**Protein content of undepleted blood plasma from California sea lions (Zalophus californianus)**

Blood plasma from wild California sea lions, with and without chronic domoic acid toxicosis, was digested without removing abundant proteins and analysed by shotgun mass spectrometry. Domoic acid is a neurotoxin made by algal blooms that builds up in the fish sea lions eat, and chronic exposure damages the brain. Peptides were matched against the sea lion genome annotation, so many proteins carry provisional gene symbols.

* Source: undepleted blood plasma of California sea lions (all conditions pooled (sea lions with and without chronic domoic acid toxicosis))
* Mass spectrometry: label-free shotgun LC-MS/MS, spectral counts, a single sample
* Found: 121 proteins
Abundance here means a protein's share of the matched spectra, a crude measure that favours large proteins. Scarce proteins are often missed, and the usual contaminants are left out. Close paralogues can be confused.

ALB (Albumin): 11%; C3 (Complement C3): 7.4%; LOC113922167 (Alpha-2-macroglobulin): 5.8%; FGB (Fibrinogen beta chain): 3.3%; LOC113916747 (Serotransferrin): 3%; LOC113927201 (Complement C4-B-like): 2.9%; FGA (Fibrinogen alpha chain): 2.8%; FGG (Fibrinogen gamma chain): 2.7%; LOC113918504 (Ceruloplasmin): 2.4%; APOA1 (Apolipoprotein A-I): 2.4%; LOC113922136 (Pregnancy zone protein-like isoform X1): 2.3%; FN1 (Fibronectin): 2.2%; C5 (Complement C5): 2%; HPX (Hemopexin): 2%; APOB (Apolipoprotein B-100 isoform X1): 1.9%; PLG (Plasminogen): 1.8%.
FETUB (Fetuin-B): 1.8%; CFH (Complement factor H isoform X1): 1.6%; LOC113935937 (Haptoglobin): 1.4%; GPLD1 (Phosphatidylinositol-glycan-specific phospholipase D): 1.2%; CFB (Complement factor B): 1.2%; GC (Vitamin D-binding protein): 1.2%; SERPINC1 (Antithrombin-III): 1.1%; C4BPA (C4b-binding protein alpha chain isoform X1): 1.1%; F2 (Prothrombin): 1%; ITIH4 (Inter-alpha-trypsin inhibitor heavy chain H4 isoform X1): 0.87%; AFM (Afamin isoform X1): 0.84%; SERPINF2 (Alpha-2-antiplasmin isoform X1): 0.7%; ITIH2 (Inter-alpha-trypsin inhibitor heavy chain H2 isoform X1): 0.67%; ITIH1 (Inter-alpha-trypsin inhibitor heavy chain H1): 0.67%; LOC113916746 (Inhibitor of carbonic anhydrase isoform X1): 0.67%; LOC113909083 (Alpha-1-antitrypsin): 0.67%.
ITIH3 (Inter-alpha-trypsin inhibitor heavy chain H3): 0.67%; C7 (Complement component C7): 0.62%; C8B (Complement component C8 beta chain): 0.59%; SERPIND1 (Heparin cofactor 2): 0.53%; QSOX1 (Sulfhydryl oxidase): 0.53%; GSN (Gelsolin): 0.53%; PROS1 (Vitamin K-dependent protein S): 0.53%; C6 (Complement component C6): 0.5%; F13B (Coagulation factor XIII B chain isoform X1): 0.5%; KNG1 (Thiol proteinase inhibitor): 0.5%; CLU (Clusterin): 0.5%; SERPING1 (Plasma protease C1 inhibitor): 0.48%; C2 (Complement C2): 0.48%; APOH (Beta-2-glycoprotein 1): 0.48%; ATRN (Attractin): 0.45%; LRG1 (Leucine-rich alpha-2-glycoprotein): 0.45%.
SERPINF1 (Pigment epithelium-derived factor): 0.45%; APOA4 (Apolipoprotein A-IV): 0.45%; F13A1 (Coagulation factor XIII A chain): 0.42%; SERPINA3 (Alpha-1-antichymotrypsin): 0.42%; LOC113909702 (Corticosteroid-binding globulin): 0.42%; SERPINA4 (Kallistatin): 0.42%; LOC113939239 (Galectin-3-binding protein): 0.42%; APOC2 (Apolipoprotein C-II): 0.39%; VTN (Vitronectin): 0.39%; C9 (Complement component C9): 0.39%; SERPINA5 (Plasma serine protease inhibitor isoform X1): 0.39%; VWF (von Willebrand factor): 0.39%; AGT (Angiotensinogen): 0.39%; IGFALS (Insulin-like growth factor-binding protein complex acid labile subunit): 0.36%; C1R (Complement C1r subcomponent): 0.36%; FGL1 (Fibrinogen-like protein 1): 0.36%.
ORM1 (Alpha-1-acid glycoprotein): 0.36%; F5 (Coagulation factor V): 0.34%; CPB2 (Carboxypeptidase B2): 0.34%; ECM1 (Extracellular matrix protein 1): 0.34%; LOC113937934 (Lipopolysaccharide-binding protein): 0.34%; C1S (Complement C1s subcomponent): 0.31%; SFTPB (Pulmonary surfactant-associated protein B): 0.31%; LOC113934374 (Protein AMBP): 0.31%; TFRC (Transferrin receptor protein 1): 0.28%; CPN2 (Carboxypeptidase N subunit 2): 0.28%; C8A (Complement component C8 alpha chain isoform X1): 0.28%; C1QB (Complement C1q subcomponent subunit B): 0.28%; LOC113914336 (Hemoglobin subunit beta): 0.28%; A1BG (Alpha-1B-glycoprotein): 0.25%; LOC113933387 (Hemoglobin subunit alpha-1): 0.25%; BTD (Biotinidase): 0.25%.
CD5L (CD5 antigen-like): 0.25%; APOE (Apolipoprotein E): 0.22%; XDH (Xanthine dehydrogenase/oxidase): 0.22%; MST1 (Hepatocyte growth factor-like protein): 0.22%; GPX3 (Glutathione peroxidase): 0.22%; C1QA (Complement C1q subcomponent subunit A): 0.22%; PGLYRP2 (N-acetylmuramoyl-L-alanine amidase isoform X1): 0.22%; F9 (Coagulation factor IX): 0.22%; FBLN1 (Fibulin-1): 0.2%; RBP4 (Retinol-binding protein): 0.2%; APOM (Apolipoprotein M): 0.2%; C8G (Complement component C8 gamma chain): 0.2%; APOC3 (Apolipoprotein C-III): 0.17%; AHSG (Alpha-2-HS-glycoprotein): 0.17%; LCP1 (Plastin-2): 0.17%; CPN1 (Carboxypeptidase N catalytic chain): 0.17%.
F12 (Coagulation factor XII): 0.17%; IGFBP2 (Insulin-like growth factor-binding protein 2): 0.17%; HABP2 (Factor VII-activating protease): 0.14%; LOC113937301 (Phospholipid transfer protein): 0.14%; CD14 (Monocyte differentiation antigen CD14): 0.14%; GDA (Guanine deaminase): 0.14%; HGFAC (Serine protease HGFAC): 0.14%; C1QC (Complement C1q subcomponent subunit C): 0.14%; ACTB (Actin, cytoplasmic 1): 0.14%; LYZ (lysozyme): 0.11%; AZGP1 (Zinc-alpha-2-glycoprotein): 0.11%; LUM (Lumican): 0.11%; PROC (Vitamin K-dependent protein C): 0.11%; F10 (Coagulation factor X): 0.11%; IGFBP3 (Insulin-like growth factor-binding protein 3): 0.11%; B2M (Beta-2-microglobulin): 0.084%.
LOC113917623 (Cathelicidin antimicrobial peptide): 0.084%; CLEC3B (Tetranectin): 0.084%; ADIPOQ (Adiponectin): 0.084%; SOD3 (Superoxide dismutase): 0.084%; F11R (Junctional adhesion molecule A): 0.084%; LOC113932855 (Complement factor H-related protein 2-like isoform X1): 0.084%; APCS (Pentraxin family member): 0.084%; PEPD (Xaa-Pro dipeptidase): 0.084%; HBA1 (Hemoglobin subunit alpha): 0.084%.

Albumin leads the list, followed by complement C3, alpha-2-macroglobulin, the three fibrinogen chains, serotransferrin and complement C4-B-like, the abundant proteins expected in plasma whose most plentiful components were not removed. Complement and coagulation factors, protease inhibitors of the serpin and inter-alpha-trypsin inhibitor families, and apolipoproteins A-I, B-100, A-IV and E make up much of the rest. Fibrinogen is present because the sample is plasma rather than serum. Values are each protein's share of spectral counts, not absolute amounts.